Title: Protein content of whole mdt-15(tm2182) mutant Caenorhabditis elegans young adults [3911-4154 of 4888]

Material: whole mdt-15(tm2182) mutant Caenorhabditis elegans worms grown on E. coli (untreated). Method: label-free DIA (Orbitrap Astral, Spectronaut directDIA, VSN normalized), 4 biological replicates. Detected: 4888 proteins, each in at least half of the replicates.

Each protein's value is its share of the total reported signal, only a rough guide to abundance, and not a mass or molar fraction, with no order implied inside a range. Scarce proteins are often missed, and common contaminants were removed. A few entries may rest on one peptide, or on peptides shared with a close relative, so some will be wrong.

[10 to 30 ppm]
3A339 – 3A339
acl-9 – Phospholipid/glycerol acyltransferase domain-containing protein
agef-1 – SEC7 domain-containing protein
agl-1 – Glycogen debranching enzyme
alkb-8 – Alkylated DNA repair protein alkB homolog 8
apd-3 – AP-3 complex subunit delta
asns-2 – Asparagine synthetase [glutamine-hydrolyzing]
B0261.8 – Uncharacterized protein
B0361.3 – Uncharacterized protein B0361.3
bcas-2 – Pre-mRNA-splicing factor SPF27
bgal-1 – Beta-galactosidase
btb-14 – BTB/POZ domain-containing protein Y57A10B.3
btbd-10 – BTB domain-containing protein
C14B1.3 – F-box domain-containing protein
C18E9.2 – Translocation protein SEC62
C24B9.3 – VWFA domain-containing protein
C24H11.5 – Gem-associated protein 7
C27F2.10 – PCI domain-containing protein 2 homolog
C30F12.5 – AbLIM_anchor domain-containing protein
C47E12.2 – ADP/ATP translocase
C50D2.7 – Probable ADP-dependent glucokinase
C52B11.5 – NF-kappa-B inhibitor-interacting Ras-like protein 1
C53H9.3 – 30S ribosomal protein S18
C55A6.7 – DeHydrogenases, Short chain
cdc-73 – Cell division cycle protein 73
cdr-2 – CaDmium Responsive
ced-10 – Ras-related protein ced-10
ceh-92 – Homeobox-cysteine loop-homeobox domain-containing protein
CELE_F09F7.5 – CRIB domain-containing protein
CELE_F13C5.2 – Bromo domain-containing protein
CELE_F15D3.6 – PRELI/MSF1 domain-containing protein
CELE_F20D6.5 – CHK kinase-like domain-containing protein
CELE_F22F7.3 – Glycosyltransferase family 92 protein
CELE_F22G12.4 – ANK_REP_REGION domain-containing protein
CELE_F33E11.3 – Protein phosphatase 1 regulatory subunit 21 N-terminal domain-containing protein
CELE_F40F4.7 – N-terminal methionine N(alpha)-acetyltransferase NatE
CELE_F43G9.4 – PWWP domain-containing protein
CELE_F48E8.4 – MRH domain-containing protein
CELE_F54A3.2 – TOG domain-containing protein
CELE_F55A12.5 – Telomere_reg-2 domain-containing protein
CELE_H04M03.3 – DeHydrogenases, Short chain
CELE_H06I04.6 – CX domain-containing protein
CELE_H42K12.3 – Apple domain-containing protein
CELE_K08E4.3 – Uncharacterized protein
CELE_K11D12.13 – BPTI/Kunitz inhibitor domain-containing protein
CELE_M01F1.4 – Transmembrane protein 245
CELE_M18.3 – Asparagine synthetase domain-containing protein
CELE_R04B5.6 – Sorbitol dehydrogenase
CELE_R04F11.5 – Mitochondrial import inner membrane translocase subunit Tim29
CELE_R13A5.10 – CMP/dCMP-type deaminase domain-containing protein
CELE_T04A11.1 – Phenazine biosynthesis-like domain-containing protein
CELE_T04C9.1 – Rho GTPase-activating protein 26
CELE_T09F3.2 – Carrier protein (C2)
CELE_T19B4.5 – Uncharacterized protein
CELE_W02H5.8 – Triokinase/FMN cyclase
CELE_W04B5.5 – non-specific serine/threonine protein kinase
CELE_W04C9.4 – Uncharacterized protein
CELE_W05F2.6 – RRM domain-containing protein
CELE_Y105C5A.8 – DUF19 domain-containing protein
CELE_Y37E11AM.3 – 3-dehydrosphinganine reductase
CELE_Y39A3CL.7 – Uncharacterized protein
CELE_Y41C4A.9 – Digestive organ expansion factor homolog
CELE_Y41D4A.4 – Transmembrane 9 superfamily member
CELE_Y47H9C.1 – CUB_2 domain-containing protein
CELE_Y50D4C.3 – Survival of motor neuron-related-splicing factor 30
CELE_Y53C10A.6 – Uncharacterized protein
CELE_Y57G11C.22 – PRKCA-binding protein
CELE_Y57G11C.31 – Nucleotide-diphospho-sugar transferase domain-containing protein
CELE_Y59A8B.12 – MATH domain-containing protein
CELE_Y65B4A.8 – Cytidyltransferase-like domain-containing protein
CELE_Y66D12A.16 – Spen family transcriptional repressor
CELE_Y69A2AR.1 – Brix domain-containing protein
CELE_Y71H2B.5 – Aminotran_5 domain-containing protein
CELE_Y75B8A.8 – Mediator of RNA polymerase II transcription subunit 15
CELE_Y82E9BR.22 – ATP synthase subunit epsilon
CELE_Y87G2A.1 – Uncharacterized protein
CELE_Y92H12BL.7 – Rho-GAP domain-containing protein
CELE_Y94H6A.5 – RNA helicase
CELE_ZK105.1 – DUF19 domain-containing protein
cest-13 – Carboxylic ester hydrolase
chaf-2 – WD_REPEATS_REGION domain-containing protein
clec-197 – C-type lectin domain-containing protein
clec-83 – C-type lectin domain-containing protein
cogc-1 – Conserved oligomeric Golgi complex subunit 1
cpt-5 – Choline/carnitine acyltransferase domain-containing protein
crn-3 – Exosome complex component 10 homolog
ctf-18 – AAA+ ATPase domain-containing protein
cyc-2.2 – Probable cytochrome c 2.2
cyk-4 – Rac GTPase-activating protein 1
cyld-1 – ubiquitinyl hydrolase 1
dcr-1 – Endoribonuclease dcr-1
del-6 – Amiloride-sensitive sodium channel
dhs-20 – Retinol dehydrogenase 7
dhs-22 – DeHydrogenases, Short chain
div-1 – DNA polymerase alpha subunit B
dnj-19 – DNaJ domain (Prokaryotic heat shock protein)
dpl-1 – Transcription factor dpl-1
drh-3 – Helicase ATP-binding domain-containing protein
egg-4/egg-5 – Inactive protein-tyrosine phosphatase egg-4
eif-2Bgamma – Translation initiation factor eIF2B subunit gamma
ekl-4 – SANT_DAMP1_like domain-containing protein
endu-1 – Endoribonuclease endu-1
endu-2 – Endoribonuclease
etr-1 – RRM domain-containing protein
exoc-7 – Exocyst complex component 7
exoc-8 – Exocyst component Exo84 C-terminal domain-containing protein
exos-3 – Ribosomal RNA-processing protein 40
F08G2.4 – Uncharacterized protein F08G2.4
F10E9.4 – Uncharacterized protein F10E9.4
F35C8.5 – Cholesterol 25-hydroxylase-like protein
F37A4.2 – Uncharacterized protein F37A4.2
F52C9.3 – Uncharacterized protein F52C9.3
fat-2 – Delta(12) fatty acid desaturase fat-2
fce-1 – CAAX prenyl protease 1 homolog
fre-1 – NADPH-dependent diflavin oxidoreductase 1
gba-4 – Putative glucosylceramidase 4
gbf-1 – Golgi-specific brefeldin A-resistance guanine nucleotide exchange factor 1 homolog
gck-4 – Protein kinase domain-containing protein
grd-14 – GRounDhog (Hedgehog-like family)
grp-1 – GTP exchange factor for ARFs 1
gsp-4 – Serine/threonine-protein phosphatase PP1-delta
gtf-2f2 – General transcription factor IIF subunit 2
gtf-2h4 – General transcription factor IIH subunit 4
haf-3 – ABC transmembrane type-1 domain-containing protein
hpl-1 – Chromobox protein homolog hpl-1
hpo-11 – Protein kinase domain-containing protein
hpo-15 – Amine oxidase domain-containing protein
hpo-32 – Remorin_C domain-containing protein
icp-1 – Incenp-like protein ICP-1
icpp-55 – Aminopeptidase P N-terminal domain-containing protein
idpc-3 – Intrinsically Disordered Protein, class C
imp-3 – IntraMembrane Protease (IMPAS) family
jmjd-1.2 – Lysine-specific demethylase 7 homolog
knl-3 – Kinetochore NuLl
lars-2 – leucine--tRNA ligase
lrp-1 – Low-density lipoprotein receptor-related protein
lsy-22 – STI1 domain-containing protein
mics-1 – Mitochondrial scaffolding protein 1
moc-3 – Adenylyltransferase and sulfurtransferase MOCS3
mog-1 – Probable pre-mRNA-splicing factor ATP-dependent RNA helicase mog-1
mrp-7 – Multidrug resistance protein mrp-7
mrpl-2 – Ribosomal protein L2 C-terminal domain-containing protein
mrpl-20 – Mitochondrial Ribosomal Protein, Large
mrpl-39 – Mitochondrial Ribosomal Protein, Large
mrps-11 – Ribosomal protein S11
mrps-18a – 28S ribosomal protein S18a, mitochondrial
mrps-6 – Small ribosomal subunit protein bS6m
msh-2 – DNA mismatch repair proteins mutS family domain-containing protein
mspn-1 – Mitochondrial sorting homolog
mtm-3 – Phosphatidylinositol-3,5-bisphosphate 3-phosphatase MTMR3
natc-1 – Protein MAK10 homolog
nath-10 – RNA cytidine acetyltransferase
ndx-3 – Nudix hydrolase 3
nemp-1 – Nuclear envelope integral membrane protein
nit-1 – CN hydrolase domain-containing protein
nmat-2 – Nicotinamide/nicotinic acid mononucleotide adenylyltransferase 2
noa-1 – G domain-containing protein
nol-6 – Nucleolar protein 6
nra-1 – Nicotinic receptor-associated protein 1
nrd-1 – CID domain-containing protein
nse-1 – Phorbol-ester/DAG-type domain-containing protein
ntl-2 – NOT2/NOT3/NOT5 C-terminal domain-containing protein
oig-3 – Ig-like domain-containing protein
pals-20 – Protein containing ALS2cr12 (ALS2CR12) signature
pals-6 – Protein containing ALS2cr12 (ALS2CR12) signature
pbrm-1 – Bromo domain-containing protein
pfs-2 – pre-mRNA 3' end processing protein pfs-2
pgp-2 – p-GlycoProtein related
pgp-5 – p-GlycoProtein related
phac-1 – Phosphatase and actin regulator 2
pho-14 – Histidine acid phosphatase
pis-1 – BRCT domain-containing protein
pmp-1 – ABC transporter domain-containing protein
pole-4 – Transcription factor CBF/NF-Y/archaeal histone domain-containing protein
ppgn-1 – AAA+ ATPase domain-containing protein
ppk-3 – 1-phosphatidylinositol-3-phosphate 5-kinase
pri-1 – DNA primase small subunit
prmt-6 – Methyltransferase domain-containing protein
prp-38 – Pre-mRNA-splicing factor 38
psd-1 – Phosphatidylserine decarboxylase proenzyme, mitochondrial
ptr-8 – SSD domain-containing protein
pwp-1 – WD_REPEATS_REGION domain-containing protein
pxn-2 – Peroxidasin homolog pxn-2
rbpl-1 – E3 ubiquitin-protein ligase RBBP6
ric-8 – Chaperone ric-8
riok-2 – Serine/threonine-protein kinase RIO2
rmd-3 – Regulator of microtubule dynamics protein 1
rpap-2 – Putative RNA polymerase II subunit B1 CTD phosphatase rpap-2
rpap-3 – RNA polymerase II-associated protein 3
rpb-3 – DNA-directed RNA polymerase RpoA/D/Rpb3-type domain-containing protein
rpb-4 – RNA polymerase Rpb4/RPC9 core domain-containing protein
rpc-1 – DNA-directed RNA polymerase subunit
rsa-2 – Regulator of spindle assembly protein 2
rsbp-1 – Abi_C domain-containing protein
rsd-3 – ENTH domain-containing protein
rsd-6 – Tudor domain-containing protein
rtcb-1 – RNA-splicing ligase RtcB homolog
sacy-1 – RNA helicase
saeg-2 – Suppressor of activated egl-4 protein 2
sax-2 – MOR2-PAG1_N domain-containing protein
sbsp-1 – SMB domain-containing protein
sec-16A.1 – Protein transport protein sec-16A.1
sek-1 – Dual specificity mitogen-activated protein kinase kinase sek-1
sel-5 – Serine/threonine-protein kinase sel-5
set-18 – Histone-lysine N-methyltransferase set-18
sex-1 – Steroid hormone receptor family member cnr14
shc-3 – SH2 domain-containing protein
skpt-1 – F-box domain-containing protein
skr-10 – Skp1-related protein
sld-5 – DNA replication complex GINS protein SLD5
smk-1 – Serine/threonine-protein phosphatase 4 regulatory subunit 3-like central domain-containing protein
smu-1 – Smu-1 suppressor of mec-8 and unc-52 protein
smz-2 – PDZ domain-containing protein
sor-1 – Sop-2-related protein 1
sth-1 – Novel protein
sup-17 – Disintegrin and metalloproteinase domain-containing protein 10 homolog
swan-1 – WD_REPEATS_REGION domain-containing protein
szy-4 – Suppressor of ZYg-1
T25E4.1 – Uncharacterized protein T25E4.1
tads-1 – Replication termination factor 2
tag-340 – START domain-containing protein
tbc-2 – PH domain-containing protein
tgn-38 – Trans-Golgi network integral membrane protein 2
tlk-1 – Serine/threonine-protein kinase tousled-like 1
tra-3 – Calpain-5
tra-4 – Zinc finger protein tra-4
trd-1 – Tetratricopeptide repeat-containing protein trd-1
trpp-1 – Trafficking protein particle complex subunit
ttr-31 – Transthyretin-like family protein
ttr-37 – Transthyretin-like family protein
ubc-19 – UBC core domain-containing protein
ubr-4 – UBR-type domain-containing protein
uda-1 – Nucleoside-diphosphatase uda-1
ugt-26 – UDP-glucuronosyltransferase
ugt-48 – Putative UDP-glucuronosyltransferase ugt-48
ulp-1 – Sentrin-specific protease
unc-25 – Glutamate decarboxylase 1
unc-82 – non-specific serine/threonine protein kinase
vars-1 – valine--tRNA ligase
vps-16 – Vacuolar protein sorting-associated protein 16 homolog
wrt-10 – WaRThog (Hedgehog-like family)
ZC412.3 – Uncharacterized protein ZC412.3
ZK1127.5 – Probable RNA 3'-terminal phosphate cyclase-like protein
ZK688.5 – Uncharacterized protein ZK688.5